Macaca fascicularis GFAP (Glial fibrillary acidic protein)

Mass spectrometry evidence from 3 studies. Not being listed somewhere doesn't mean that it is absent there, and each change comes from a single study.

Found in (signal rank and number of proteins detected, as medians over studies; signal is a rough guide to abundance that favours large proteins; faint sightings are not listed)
spinal cord | no. 1 of 5200 (1 study)
cerebral cortex | no. 14 of 5300 (1 study)
cerebrospinal fluid | no. 380 of 640 (1 study)

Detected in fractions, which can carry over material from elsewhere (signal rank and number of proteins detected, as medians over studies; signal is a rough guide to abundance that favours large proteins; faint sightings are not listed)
cerebral cortex, synaptosomes | no. 30 of 7900 (1 study)